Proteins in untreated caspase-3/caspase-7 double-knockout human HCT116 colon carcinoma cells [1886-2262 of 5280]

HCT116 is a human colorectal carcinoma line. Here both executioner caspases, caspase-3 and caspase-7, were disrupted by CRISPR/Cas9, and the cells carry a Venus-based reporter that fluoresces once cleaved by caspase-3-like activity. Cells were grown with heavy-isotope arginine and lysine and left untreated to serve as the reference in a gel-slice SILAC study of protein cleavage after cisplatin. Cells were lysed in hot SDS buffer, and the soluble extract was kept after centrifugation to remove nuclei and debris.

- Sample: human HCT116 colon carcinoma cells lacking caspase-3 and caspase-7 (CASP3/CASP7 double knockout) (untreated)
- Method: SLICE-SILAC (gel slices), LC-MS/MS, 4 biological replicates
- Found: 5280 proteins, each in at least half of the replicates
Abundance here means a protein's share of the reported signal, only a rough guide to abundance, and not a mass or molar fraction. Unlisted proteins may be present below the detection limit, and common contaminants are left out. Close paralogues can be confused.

rank,symbol,description,amount (ppm),detected in
1886,STAG2,Cohesin subunit SA-2,41,4/4
1887,GOLGA3,Golgin subfamily A member 3,41,4/4
1888,FAM98B,Protein FAM98B,41,4/4
1889,YY1,Transcriptional repressor protein YY1,41,4/4
1890,PELP1,"Proline-, glutamic acid- and leucine-rich protein 1",41,4/4
1891,NUDCD2,NudC domain-containing protein 2,41,4/4
1892,SUPV3L1,"ATP-dependent RNA helicase SUPV3L1, mitochondrial",41,4/4
1893,YKT6,Synaptobrevin homolog YKT6,41,4/4
1894,NOP16,Nucleolar protein 16,41,4/4
1895,CUTA,Protein CutA,41,4/4
1896,FECH,"Ferrochelatase, mitochondrial",41,4/4
1897,GNAS,Guanine nucleotide-binding protein G(s) subunit alpha isoforms short,41,4/4
1898,RETSAT,"All-trans-retinol 13,14-reductase",41,4/4
1899,POLD1,DNA polymerase delta catalytic subunit,40,4/4
1900,FERMT2,Fermitin family homolog 2,40,4/4
1901,NDUFA13,NADH dehydrogenase [ubiquinone] 1 alpha subcomplex subunit 13,40,4/4
1902,PPIF,"Peptidyl-prolyl cis-trans isomerase F, mitochondrial",40,4/4
1903,GNB2,Guanine nucleotide-binding protein G(I)/G(S)/G(T) subunit beta-2,40,4/4
1904,ASH2L,Set1/Ash2 histone methyltransferase complex subunit ASH2,40,4/4
1905,UBQLN4,Ubiquilin-4,40,4/4
1906,RRAS2,Ras-related protein R-Ras2,40,4/4
1907,NDUFS8,"NADH dehydrogenase [ubiquinone] iron-sulfur protein 8, mitochondrial",40,4/4
1908,ARMC6,Armadillo repeat-containing protein 6,40,4/4
1909,CEP170,Centrosomal protein of 170 kDa,40,4/4
1910,PWP1,Periodic tryptophan protein 1 homolog,40,4/4
1911,PAF1,RNA polymerase II-associated factor 1 homolog,40,4/4
1912,CIAO1,Probable cytosolic iron-sulfur protein assembly protein CIAO1,40,4/4
1913,PUM1,Pumilio homolog 1,40,4/4
1914,CWF19L1,CWF19-like protein 1,40,4/4
1915,SAMHD1,Deoxynucleoside triphosphate triphosphohydrolase SAMHD1,40,4/4
1916,YTHDF3,YTH domain-containing family protein 3,40,4/4
1917,ILKAP,Integrin-linked kinase-associated serine/threonine phosphatase 2C,40,4/4
1918,LIG1,DNA ligase 1,40,4/4
1919,HMOX2,Heme oxygenase 2,40,4/4
1920,RAB3GAP1,Rab3 GTPase-activating protein catalytic subunit,40,4/4
1921,ACSF3,"Malonate--CoA ligase ACSF3, mitochondrial",39,4/4
1922,TIMELESS,Protein timeless homolog,39,4/4
1923,LYPLAL1,Lysophospholipase-like protein 1,39,4/4
1924,HSD17B11,Estradiol 17-beta-dehydrogenase 11,39,4/4
1925,PACSIN3,Protein kinase C and casein kinase substrate in neurons protein 3,39,4/4
1926,DYNLRB1/DYNLRB2,Dynein light chain roadblock-type 1,39,3/4
1927,LSR,Lipolysis-stimulated lipoprotein receptor,39,4/4
1928,DHX37,Probable ATP-dependent RNA helicase DHX37,39,4/4
1929,RECQL,ATP-dependent DNA helicase Q1,39,4/4
1930,FBXO22,F-box only protein 22,39,4/4
1931,PDHX,"Pyruvate dehydrogenase protein X component, mitochondrial",39,4/4
1932,PPIL1,Peptidyl-prolyl cis-trans isomerase-like 1,39,4/4
1933,PTPN6,Tyrosine-protein phosphatase non-receptor type 6,39,4/4
1934,TSNAX,Translin-associated protein X,39,4/4
1935,TERF2IP,Telomeric repeat-binding factor 2-interacting protein 1,39,4/4
1936,CSK,Tyrosine-protein kinase CSK,39,4/4
1937,DNAJC13,DnaJ homolog subfamily C member 13,39,4/4
1938,NDUFB4,NADH dehydrogenase [ubiquinone] 1 beta subcomplex subunit 4,39,4/4
1939,PSMF1,Proteasome inhibitor PI31 subunit,39,4/4
1940,SH3GL1,Endophilin-A2,39,4/4
1941,ARHGEF1,Rho guanine nucleotide exchange factor 1,39,4/4
1942,TYMS,Thymidylate synthase,39,4/4
1943,EXOSC4,Exosome complex component RRP41,39,4/4
1944,HPCAL1/HPCA,Hippocalcin-like protein 1,39,4/4
1945,KPNA6,Importin subunit alpha-7,39,4/4
1946,MTERF3,"Transcription termination factor 3, mitochondrial",39,4/4
1947,BTF3L4,Transcription factor BTF3 homolog 4,39,4/4
1948,CHP1,Calcineurin B homologous protein 1,39,4/4
1949,NOP14,Nucleolar protein 14,39,4/4
1950,PIR,Pirin,39,4/4
1951,TRNT1,"CCA tRNA nucleotidyltransferase 1, mitochondrial",39,4/4
1952,ANAPC7,Anaphase-promoting complex subunit 7,39,4/4
1953,RB1,Retinoblastoma-associated protein,39,4/4
1954,AFG2A,ATPase family gene 2 protein homolog A,38,4/4
1955,ITPA,Inosine triphosphate pyrophosphatase,38,4/4
1956,PTP4A2,Protein tyrosine phosphatase type IVA 2,38,4/4
1957,INTS1,Integrator complex subunit 1,38,4/4
1958,COPG2,Coatomer subunit gamma-2,38,4/4
1959,WBP11,WW domain-binding protein 11,38,4/4
1960,DDX10,Probable ATP-dependent RNA helicase DDX10,38,4/4
1961,WDR46,WD repeat-containing protein 46,38,4/4
1962,EXOSC9,Exosome complex component RRP45,38,4/4
1963,KPNA4,Importin subunit alpha-3,38,4/4
1964,RIDA,2-iminobutanoate/2-iminopropanoate deaminase,38,4/4
1965,MRPS2,Small ribosomal subunit protein uS2m,38,3/4
1966,PCID2,PCI domain-containing protein 2,38,4/4
1967,HACD3,Very-long-chain (3R)-3-hydroxyacyl-CoA dehydratase 3,38,4/4
1968,SMARCD2,SWI/SNF-related matrix-associated actin-dependent regulator of chromatin subfamily D member 2,38,4/4
1969,DPP9,Dipeptidyl peptidase 9,38,4/4
1970,ROCK1,Rho-associated protein kinase 1,38,4/4
1971,HSPBP1,Hsp70-binding protein 1,38,4/4
1972,RANBP3,Ran-binding protein 3,38,4/4
1973,RAP2B,Ras-related protein Rap-2b,38,4/4
1974,ZC3HAV1,Zinc finger CCCH-type antiviral protein 1,38,4/4
1975,NFS1,Cysteine desulfurase,38,4/4
1976,DDX51,ATP-dependent RNA helicase DDX51,38,4/4
1977,CCDC51,Mitochondrial potassium channel,38,4/4
1978,EEA1,Early endosome antigen 1,38,4/4
1979,YLPM1,YLP motif-containing protein 1,38,4/4
1980,CPSF2,Cleavage and polyadenylation specificity factor subunit 2,38,4/4
1981,RBM10,RNA-binding protein 10,37,4/4
1982,STIM1,Stromal interaction molecule 1,37,4/4
1983,TRIM33,E3 ubiquitin-protein ligase TRIM33,37,4/4
1984,ZRANB2,Zinc finger Ran-binding domain-containing protein 2,37,4/4
1985,PMM2,Phosphomannomutase 2,37,4/4
1986,RIOX2,Ribosomal oxygenase 2,37,4/4
1987,LSM2,U6 snRNA-associated Sm-like protein LSm2,37,3/4
1988,DDRGK1,DDRGK domain-containing protein 1,37,4/4
1989,SPATS2L,SPATS2-like protein,37,4/4
1990,PELO,Protein pelota homolog,37,4/4
1991,HSDL2,Hydroxysteroid dehydrogenase-like protein 2,37,4/4
1992,DCTN4,Dynactin subunit 4,37,4/4
1993,CTNNA2,Catenin alpha-2,37,4/4
1994,CLPP,"ATP-dependent Clp protease proteolytic subunit, mitochondrial",37,4/4
1995,SCARB1,Scavenger receptor class B member 1,37,4/4
1996,NTMT1,N-terminal Xaa-Pro-Lys N-methyltransferase 1,37,4/4
1997,CTSZ,Cathepsin Z,37,4/4
1998,RPA3,Replication protein A 14 kDa subunit,37,4/4
1999,THUMPD3,tRNA (guanine(6)-N(2))-methyltransferase THUMP3,37,4/4
2000,WDR26,WD repeat-containing protein 26,37,4/4
2001,SNX12,Sorting nexin-12,37,4/4
2002,ZNF638,Zinc finger protein 638,37,4/4
2003,ESF1,ESF1 homolog,37,4/4
2004,PRIM1,DNA primase small subunit,37,4/4
2005,LSM12,Protein LSM12,37,4/4
2006,GIPC1,PDZ domain-containing protein GIPC1,37,4/4
2007,RNF2,E3 ubiquitin-protein ligase RING2,37,4/4
2008,RBM34,RNA-binding protein 34,36,4/4
2009,UBE3C,Ubiquitin-protein ligase E3C,36,4/4
2010,ALDH4A1,"Delta-1-pyrroline-5-carboxylate dehydrogenase, mitochondrial",36,4/4
2011,IMP3,U3 small nucleolar ribonucleoprotein protein IMP3,36,4/4
2012,MTPAP,"Poly(A) RNA polymerase, mitochondrial",36,4/4
2013,SKIC8,Superkiller complex protein 8,36,4/4
2014,LANCL1,Glutathione S-transferase LANCL1,36,4/4
2015,IGBP1,Immunoglobulin-binding protein 1,36,4/4
2016,CLNS1A,Methylosome subunit pICln,36,4/4
2017,MRPL45,Large ribosomal subunit protein mL45,36,4/4
2018,IFT25,Intraflagellar transport protein 25 homolog,36,4/4
2019,SF3A2,Splicing factor 3A subunit 2,36,4/4
2020,PCM1,Pericentriolar material 1 protein,36,4/4
2021,GIGYF2,GRB10-interacting GYF protein 2,36,4/4
2022,SUMF2,Inactive C-alpha-formylglycine-generating enzyme 2,36,4/4
2023,ASCC3,Activating signal cointegrator 1 complex subunit 3,36,4/4
2024,AASDHPPT,L-aminoadipate-semialdehyde dehydrogenase-phosphopantetheinyl transferase,36,4/4
2025,MRPS26,Small ribosomal subunit protein mS26,36,4/4
2026,NIF3L1,NIF3-like protein 1,36,4/4
2027,TUBB6,Tubulin beta-6 chain,36,4/4
2028,MIX23,Protein MIX23,36,4/4
2029,MYO1D,Unconventional myosin-Id,36,4/4
2030,ABHD11,sn-1-specific diacylglycerol lipase ABHD11,36,4/4
2031,NOP53,Ribosome biogenesis protein NOP53,36,4/4
2032,STRBP,Spermatid perinuclear RNA-binding protein,36,4/4
2033,DIDO1,Death-inducer obliterator 1,36,4/4
2034,TATDN1,Deoxyribonuclease TATDN1,36,4/4
2035,HSDL1,Inactive hydroxysteroid dehydrogenase-like protein 1,35,4/4
2036,S100A14,Protein S100-A14,35,4/4
2037,CHAF1B,Chromatin assembly factor 1 subunit B,35,4/4
2038,GMPPB,Mannose-1-phosphate guanylyltransferase catalytic subunit beta,35,4/4
2039,JPT2,Jupiter microtubule associated homolog 2,35,4/4
2040,CPD,Carboxypeptidase D,35,4/4
2041,GIT1,ARF GTPase-activating protein GIT1,35,4/4
2042,ACOT9,"Acyl-coenzyme A thioesterase 9, mitochondrial",35,4/4
2043,DCTN3,Dynactin subunit 3,35,4/4
2044,PDIA5,Protein disulfide-isomerase A5,35,4/4
2045,ASF1A,Histone chaperone ASF1A,35,4/4
2046,LSM8,U6 snRNA-associated Sm-like protein LSm8,35,4/4
2047,RAD21,Double-strand-break repair protein rad21 homolog,35,4/4
2048,AQR,RNA helicase aquarius,35,4/4
2049,CHAMP1,Chromosome alignment-maintaining phosphoprotein 1,35,4/4
2050,VPS25,Vacuolar protein-sorting-associated protein 25,35,4/4
2051,UBE3A,Ubiquitin-protein ligase E3A,35,4/4
2052,OGFR,Opioid growth factor receptor,35,4/4
2053,AKT1,RAC-alpha serine/threonine-protein kinase,35,4/4
2054,MRPS16,Small ribosomal subunit protein bS16m,35,4/4
2055,MRPS25,Small ribosomal subunit protein mS25,35,4/4
2056,WASF2,Actin-binding protein WASF2,35,4/4
2057,MAIP1,"m-AAA protease-interacting protein 1, mitochondrial",35,4/4
2058,CTNNBL1,Beta-catenin-like protein 1,35,4/4
2059,ARHGEF16,Rho guanine nucleotide exchange factor 16,35,4/4
2060,HSPA14,Heat shock 70 kDa protein 14,35,4/4
2061,HELLS,Lymphoid-specific helicase,35,4/4
2062,CARHSP1,Calcium-regulated heat-stable protein 1,35,4/4
2063,LUZP1,Leucine zipper protein 1,35,4/4
2064,LTV1,Protein LTV1 homolog,35,4/4
2065,MRPL17,Large ribosomal subunit protein bL17m,34,4/4
2066,NUDCD3,NudC domain-containing protein 3,34,4/4
2067,NDRG1,Protein NDRG1,34,4/4
2068,OCIAD2,OCIA domain-containing protein 2,34,4/4
2069,LARP7,La-related protein 7,34,4/4
2070,SLC4A1AP,Kanadaptin,34,4/4
2071,MRPS35,Small ribosomal subunit protein mS35,34,4/4
2072,NCAPH,Condensin complex subunit 2,34,4/4
2073,LAMTOR1,Ragulator complex protein LAMTOR1,34,4/4
2074,MFAP1,Microfibrillar-associated protein 1,34,4/4
2075,DYNC1LI2,Cytoplasmic dynein 1 light intermediate chain 2,34,4/4
2076,YME1L1,ATP-dependent zinc metalloprotease YME1L1,34,4/4
2077,BCAS2,Pre-mRNA-splicing factor SPF27,34,4/4
2078,UBAP2,Ubiquitin-associated protein 2,34,4/4
2079,TBK1,Serine/threonine-protein kinase TBK1,34,4/4
2080,NAGK,N-acetyl-D-glucosamine kinase,34,4/4
2081,RPP30,Ribonuclease P protein subunit p30,34,3/4
2082,PDPR,"Pyruvate dehydrogenase phosphatase regulatory subunit, mitochondrial",34,4/4
2083,MAP1B,Microtubule-associated protein 1B,33,4/4
2084,BLVRA,Biliverdin reductase A,33,4/4
2085,RNPS1,RNA-binding protein with serine-rich domain 1,33,4/4
2086,MAK16,Protein MAK16 homolog,33,4/4
2087,MRPL18,Large ribosomal subunit protein uL18m,33,4/4
2088,CUL4A,Cullin-4A,33,4/4
2089,CLIP1,CAP-Gly domain-containing linker protein 1,33,4/4
2090,DIMT1,Dimethyladenosine transferase,33,4/4
2091,ANLN,Anillin,33,4/4
2092,SEPTIN10,Septin-10,33,4/4
2093,TFCP2,Alpha-globin transcription factor CP2,33,4/4
2094,TOMM20,Mitochondrial import receptor subunit TOM20 homolog,33,4/4
2095,AGFG1,Arf-GAP domain and FG repeat-containing protein 1,33,4/4
2096,LACTB2,Endoribonuclease LACTB2,33,4/4
2097,ELP2,Elongator complex protein 2,33,4/4
2098,MAP2K4,Dual specificity mitogen-activated protein kinase kinase 4,33,4/4
2099,RAB5A,Ras-related protein Rab-5A,33,4/4
2100,ARPC5L,Actin-related protein 2/3 complex subunit 5-like protein,33,4/4
2101,NUP58,Nucleoporin p58/p45,33,4/4
2102,GGH,Gamma-glutamyl hydrolase,33,4/4
2103,PUS1,Pseudouridylate synthase 1 homolog,33,4/4
2104,SMN1,Survival motor neuron protein,33,4/4
2105,CMAS,N-acylneuraminate cytidylyltransferase,33,4/4
2106,BAZ1A,Bromodomain adjacent to zinc finger domain protein 1A,33,4/4
2107,TP53BP1,TP53-binding protein 1,33,4/4
2108,NEDD8/MDP1,Ubiquitin-like protein NEDD8,33,3/4
2109,ARFGAP2,ADP-ribosylation factor GTPase-activating protein 2,33,4/4
2110,EMC2,ER membrane protein complex subunit 2,33,4/4
2111,UCK2,Uridine-cytidine kinase 2,33,3/4
2112,ATP6V1G1,V-type proton ATPase subunit G 1,33,4/4
2113,STX7,Syntaxin-7,33,4/4
2114,BCL2L1,Bcl-2-like protein 1,32,4/4
2115,JMJD6,Bifunctional arginine demethylase and lysyl-hydroxylase JMJD6,32,4/4
2116,PTRH2,"Peptidyl-tRNA hydrolase 2, mitochondrial",32,4/4
2117,NDUFS4,"NADH dehydrogenase [ubiquinone] iron-sulfur protein 4, mitochondrial",32,4/4
2118,PLCG2,"1-phosphatidylinositol 4,5-bisphosphate phosphodiesterase gamma-2",32,4/4
2119,SFXN3,Sideroflexin-3,32,4/4
2120,DNAJA4,DnaJ homolog subfamily A member 4,32,4/4
2121,AKAP9,A-kinase anchor protein 9,32,4/4
2122,DUSP3,Dual specificity protein phosphatase 3,32,4/4
2123,URB1,Nucleolar pre-ribosomal-associated protein 1,32,4/4
2124,TEX10,Testis-expressed protein 10,32,4/4
2125,ADAM10,Disintegrin and metalloproteinase domain-containing protein 10,32,4/4
2126,HLTF,Helicase-like transcription factor,32,4/4
2127,UBE2C,Ubiquitin-conjugating enzyme E2 C,32,4/4
2128,STAT3,Signal transducer and activator of transcription 3,32,4/4
2129,DHX38,Pre-mRNA-splicing factor ATP-dependent RNA helicase PRP16,32,4/4
2130,CDC40,Pre-mRNA-processing factor 17,32,4/4
2131,SNRPF,Small nuclear ribonucleoprotein F,32,3/4
2132,APOBEC3B,DNA dC->dU-editing enzyme APOBEC-3B,32,4/4
2133,TRIM47,E3 ubiquitin-protein ligase TRIM47,32,4/4
2134,RBM22,Pre-mRNA-splicing factor RBM22,32,4/4
2135,USP8,Ubiquitin carboxyl-terminal hydrolase 8,32,4/4
2136,SH3KBP1,SH3 domain-containing kinase-binding protein 1,32,4/4
2137,NAPA,Alpha-soluble NSF attachment protein,32,4/4
2138,MMUT,"Methylmalonyl-CoA mutase, mitochondrial",32,4/4
2139,EXOSC7,Exosome complex component RRP42,32,4/4
2140,PPP1R10,Serine/threonine-protein phosphatase 1 regulatory subunit 10,32,4/4
2141,ZNF326,DBIRD complex subunit ZNF326,32,4/4
2142,MRPS18B,Small ribosomal subunit protein mS40,32,4/4
2143,M6PR,Cation-dependent mannose-6-phosphate receptor,32,4/4
2144,HBS1L,HBS1-like protein,32,4/4
2145,SETD3,Actin-histidine N-methyltransferase,32,4/4
2146,CAST,Calpastatin,32,4/4
2147,P4HA2,Prolyl 4-hydroxylase subunit alpha-2,32,4/4
2148,MIA3,Transport and Golgi organization protein 1 homolog,32,4/4
2149,NIPSNAP2,Protein NipSnap homolog 2,32,4/4
2150,TUBB2B,Tubulin beta-2B chain,32,4/4
2151,REEP6,Receptor expression-enhancing protein 6,32,4/4
2152,DCUN1D5,DCN1-like protein 5,32,4/4
2153,ARFIP2,Arfaptin-2,32,4/4
2154,LARP4B,La-related protein 4B,32,4/4
2155,GTSF1,Gametocyte-specific factor 1,32,4/4
2156,RAB3D,Ras-related protein Rab-3D,32,4/4
2157,PYM1,Partner of Y14 and mago,31,4/4
2158,SH3GLB2,Endophilin-B2,31,4/4
2159,RELA,Transcription factor p65,31,4/4
2160,OAS3,2'-5'-oligoadenylate synthase 3,31,4/4
2161,PBRM1,Protein polybromo-1,31,4/4
2162,EIF2B2,Translation initiation factor eIF2B subunit beta,31,4/4
2163,REEP5,Receptor expression-enhancing protein 5,31,4/4
2164,UPF2,Regulator of nonsense transcripts 2,31,4/4
2165,GBE1,"1,4-alpha-glucan-branching enzyme",31,4/4
2166,MRPS6,Small ribosomal subunit protein bS6m,31,4/4
2167,DDAH2,Putative hydrolase DDAH2,31,4/4
2168,DHFR,Dihydrofolate reductase,31,4/4
2169,TBC1D9B,TBC1 domain family member 9B,31,4/4
2170,NUDT19,Acyl-coenzyme A diphosphatase NUDT19,31,4/4
2171,ACAA1,"3-ketoacyl-CoA thiolase, peroxisomal",31,4/4
2172,PRP4K,Serine/threonine-protein kinase PRP4 homolog,31,4/4
2173,SMURF2,E3 ubiquitin-protein ligase SMURF2,31,4/4
2174,IVD,"Isovaleryl-CoA dehydrogenase, mitochondrial",31,4/4
2175,MRPL14,Large ribosomal subunit protein uL14m,31,4/4
2176,NFU1,"NFU1 iron-sulfur cluster scaffold homolog, mitochondrial",31,4/4
2177,ZMPSTE24,CAAX prenyl protease 1 homolog,31,4/4
2178,TP53I3,Quinone oxidoreductase PIG3,31,4/4
2179,CHTF18,Chromosome transmission fidelity protein 18 homolog,31,4/4
2180,UQCRQ,Cytochrome b-c1 complex subunit 8,31,4/4
2181,NHERF2,Na(+)/H(+) exchange regulatory cofactor NHE-RF2,31,4/4
2182,ATL2,Atlastin-2,31,4/4
2183,ZW10,Centromere/kinetochore protein zw10 homolog,31,4/4
2184,ITGA6,Integrin alpha-6,31,4/4
2185,UTP11,Probable U3 small nucleolar RNA-associated protein 11,31,4/4
2186,RAD23A,UV excision repair protein RAD23 homolog A,30,4/4
2187,SMPD4,Sphingomyelin phosphodiesterase 4,30,4/4
2188,ZFAND1,AN1-type zinc finger protein 1,30,4/4
2189,TMA16,Translation machinery-associated protein 16,30,4/4
2190,CHD1,Chromodomain-helicase-DNA-binding protein 1,30,4/4
2191,TTC4,Tetratricopeptide repeat protein 4,30,4/4
2192,UBR5,E3 ubiquitin-protein ligase UBR5,30,4/4
2193,DNPH1,5-hydroxymethyl-dUMP N-hydrolase,30,4/4
2194,VPS4A,Vacuolar protein sorting-associated protein 4A,30,4/4
2195,RTN3,Reticulon-3,30,4/4
2196,TELO2,Telomere length regulation protein TEL2 homolog,30,4/4
2197,CDC23,Cell division cycle protein 23 homolog,30,4/4
2198,POMP,Proteasome maturation protein,30,4/4
2199,GOLPH3,Golgi phosphoprotein 3,30,4/4
2200,REXO2,"Oligoribonuclease, mitochondrial",30,4/4
2201,LIMS1,LIM and senescent cell antigen-like-containing domain protein 1,30,4/4
2202,NCBP3,Nuclear cap-binding protein subunit 3,30,4/4
2203,DBR1,Lariat debranching enzyme,30,4/4
2204,MAP2K3,Dual specificity mitogen-activated protein kinase kinase 3,30,4/4
2205,ILK,Scaffold protein ILK,30,4/4
2206,TBC1D24,TBC1 domain family member 24,30,4/4
2207,ZC3H11A,Zinc finger CCCH domain-containing protein 11A,30,4/4
2208,SULT1A4/SULT1A3,Sulfotransferase 1A4,30,4/4
2209,MRPS28,Small ribosomal subunit protein bS1m,30,4/4
2210,CRLF3,Cytokine receptor-like factor 3,30,4/4
2211,POGZ,Pogo transposable element with ZNF domain,30,4/4
2212,SLC38A2,Sodium-coupled neutral amino acid symporter 2,30,4/4
2213,RAB5B,Ras-related protein Rab-5B,30,4/4
2214,PI4K2A,Phosphatidylinositol 4-kinase type 2-alpha,30,4/4
2215,IPO8,Importin-8,30,4/4
2216,TRMT1L,tRNA (guanine(27)-N(2))-dimethyltransferase,30,4/4
2217,AAAS,Aladin,30,4/4
2218,ORC4,Origin recognition complex subunit 4,30,4/4
2219,HINT2,Adenosine 5'-monophosphoramidase HINT2,30,4/4
2220,PRKCD,Protein kinase C delta type,30,4/4
2221,RIPK1,Receptor-interacting serine/threonine-protein kinase 1,30,4/4
2222,ERGIC1,Endoplasmic reticulum-Golgi intermediate compartment protein 1,30,4/4
2223,FANCD2,Fanconi anemia group D2 protein,30,4/4
2224,HUWE1,E3 ubiquitin-protein ligase HUWE1,30,4/4
2225,AP2A2,AP-2 complex subunit alpha-2,29,4/4
2226,MCCC2,"Methylcrotonoyl-CoA carboxylase beta chain, mitochondrial",29,4/4
2227,MAD1L1,Mitotic spindle assembly checkpoint protein MAD1,29,4/4
2228,TACO1,Translational activator of cytochrome c oxidase 1,29,3/4
2229,SSU72,RNA polymerase II subunit A C-terminal domain phosphatase SSU72,29,4/4
2230,EML2,Echinoderm microtubule-associated protein-like 2,29,4/4
2231,NUDT16L1,Tudor-interacting repair regulator protein,29,4/4
2232,DOCK5,Dedicator of cytokinesis protein 5,29,4/4
2233,TMEM70,"Transmembrane protein 70, mitochondrial",29,4/4
2234,CC2D1A,Coiled-coil and C2 domain-containing protein 1A,29,4/4
2235,ARPC1B,Actin-related protein 2/3 complex subunit 1B,29,4/4
2236,BPTF,Nucleosome-remodeling factor subunit BPTF,29,4/4
2237,THOC1,THO complex subunit 1,29,4/4
2238,ZPR1,Zinc finger protein ZPR1,29,4/4
2239,ANKMY2,Ankyrin repeat and MYND domain-containing protein 2,29,4/4
2240,MRPL58,Large ribosomal subunit protein mL62,29,4/4
2241,CCNB1,G2/mitotic-specific cyclin-B1,29,4/4
2242,SNTB2,Beta-2-syntrophin,29,4/4
2243,UBFD1,Ubiquitin domain-containing protein UBFD1,29,4/4
2244,CDK5,Cyclin-dependent kinase 5,29,4/4
2245,NUP43,Nucleoporin Nup43,29,4/4
2246,NOA1,Nitric oxide-associated protein 1,29,4/4
2247,ARL8B,ADP-ribosylation factor-like protein 8B,29,3/4
2248,GNPNAT1,Glucosamine 6-phosphate N-acetyltransferase,28,4/4
2249,PSMG2,Proteasome assembly chaperone 2,28,4/4
2250,CDK7,Cyclin-dependent kinase 7,28,4/4
2251,PYCR2,Pyrroline-5-carboxylate reductase 2,28,4/4
2252,MARK2,Serine/threonine-protein kinase MARK2,28,4/4
2253,RAD50,DNA repair protein RAD50,28,4/4
2254,FNTA,Protein farnesyltransferase/geranylgeranyltransferase type-1 subunit alpha,28,4/4
2255,MEMO1,Protein MEMO1,28,4/4
2256,ASAH1,Acid ceramidase,28,4/4
2257,ALDH16A1,Aldehyde dehydrogenase family 16 member A1,28,4/4
2258,MRPL50,Large ribosomal subunit protein mL50,28,4/4
2259,MRPL22,Large ribosomal subunit protein uL22m,28,4/4
2260,DENR,Density-regulated protein,28,4/4
2261,MDN1,Midasin,28,4/4
2262,TRUB1,Pseudouridylate synthase TRUB1,28,4/4